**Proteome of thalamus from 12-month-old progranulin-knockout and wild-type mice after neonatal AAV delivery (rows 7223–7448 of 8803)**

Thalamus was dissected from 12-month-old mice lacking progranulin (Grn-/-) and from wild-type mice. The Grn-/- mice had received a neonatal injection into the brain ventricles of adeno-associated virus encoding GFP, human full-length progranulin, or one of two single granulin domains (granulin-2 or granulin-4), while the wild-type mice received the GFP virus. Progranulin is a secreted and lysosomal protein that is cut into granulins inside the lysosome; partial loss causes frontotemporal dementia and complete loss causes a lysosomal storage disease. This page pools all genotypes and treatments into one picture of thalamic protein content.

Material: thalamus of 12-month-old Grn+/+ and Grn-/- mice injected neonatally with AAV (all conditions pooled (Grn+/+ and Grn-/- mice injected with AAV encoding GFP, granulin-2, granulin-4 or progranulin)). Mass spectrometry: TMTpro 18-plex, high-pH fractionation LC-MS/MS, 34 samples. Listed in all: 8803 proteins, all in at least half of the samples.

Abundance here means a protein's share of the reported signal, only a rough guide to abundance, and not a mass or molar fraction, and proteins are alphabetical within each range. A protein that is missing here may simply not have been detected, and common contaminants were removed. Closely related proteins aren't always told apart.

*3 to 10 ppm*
- Abcb5
- Adam17
- Alg14
- Amd1
- Amz2
- Ankrd49
- Ankrd54
- Arid2
- Arntl
- Atn1
- Atp7a
- B3galnt1
- Bccip
- Bcl10
- Bdnf
- Bms1
- Brd3os
- C8a
- Cacng5
- Cacng7
- Cant1
- Capn10
- Cbx6
- Ccer2
- Ccnk
- Cd36
- Cdc123
- Cdh9
- Cdk12
- Cdk5r1
- Cdr2
- Celf3
- Cfap410
- Cfi
- Chlsn
- Chrna3
- Ciao2a
- Col4a6
- Cox19
- Cox4i2
- Cradd
- Csnk1g2
- Ctso
- Dcaf13
- Ddx56
- Decr2
- Dgcr2
- Dhcr24
- Dnaaf9
- Dnajc15
- Dnmbp
- Dock6
- Dpf1
- Dph6
- Ercc6l
- Faxc
- Fbxo33
- Fcgr2b
- Fchsd1
- Fhip2b
- Flcn
- Fut9
- Fzd2
- Galnt13
- Gch1
- Gle1
- Gm21970
- Gnl2
- Gnpnat1
- Gpr101
- Gtf2e2
- H2-Q10
- Hbbt2
- Hdac10
- Heatr6
- Hivep2
- Hkdc1
- Ighmbp2
- Insc
- Insyn2a
- Ints1
- Ints10
- Ints6
- Iqgap2
- Itm2a
- Kcnk4
- Kif7
- Klhl42
- Lage3
- Large1
- Ldb3
- Letm2
- Lrrn2
- Lsg1
- Mad2l1bp
- Mbd1
- Med1
- Med24
- Med4
- Mettl9
- Mfsd2a
- Mief2
- Mif4gd
- Mknk1
- Mnat1
- Mob3a
- Mphosph6
- Mrpl52
- Mtfmt
- Mthfsd
- Myd88
- Nacc1
- Ncf1
- Ncoa2
- Ndfip1
- Ndst1
- Neu3
- Neu4
- Nfic
- Niban1
- Nicn1
- Ninj1
- Nphp1
- Nprl3
- Nr1d1
- Oprm1
- Orai2
- Ovca2
- Papln
- Pcdhb14
- Pcdhga7
- Pdp2
- Phc2
- Phf8
- Pkig
- Plscr1
- Pnpla7
- Polg2
- Polr2l
- Pomc
- Ppbp
- Ppfibp2
- Ppp1r14b
- Ppp1r18
- Psmg3
- Ptgis
- Pusl1
- Q8BGK9 Uncharacterized protein C3orf18 homolog
- Rab40c
- Rab43
- Rac3
- Rapgefl1
- Rasgef1a
- Rbfox1
- Rcor3
- Rgs19
- Rin2
- Rnaseh2b
- Rnasel
- Rnf115
- Rpl7l1
- Rpp38
- Rsph1
- Rsrc2
- Sall2
- Samd4a
- Samd8
- Scoc
- Scube1
- Sema6a
- Sema6b
- Serpina3g
- Serpina6
- Serpinb6b
- Siah1a
- Sipa1
- Slc25a26
- Slc2a6
- Slc35a4
- Slc35d3
- Slc38a9
- Slc39a14
- Slco3a1
- Smim13
- Smurf2
- Snrnp27
- Snx11
- Spats2
- Spire2
- Stard5
- Stat6
- Stk10
- Syt10
- Tafa5
- Tbc1d14
- Tcf7l2
- Tes
- Timm17a
- Tle3
- Tmco3
- Tmem198
- Tmem41a
- Tmem8b
- Tmsb15b1
- Tnks2
- Tox4
- Traf2
- Trappc2
- Trpc4ap
- Tsga10
- Ttc21b
- U2af1l4
- Ugcg
- Unc5d
- Uxs1
- Vamp5
- Wac
- Wdcp
- Wipf1
- Wtap
- Zdhhc8
- Zfhx3
- Zfp37
- Zftraf1
- Znf830
- Zswim9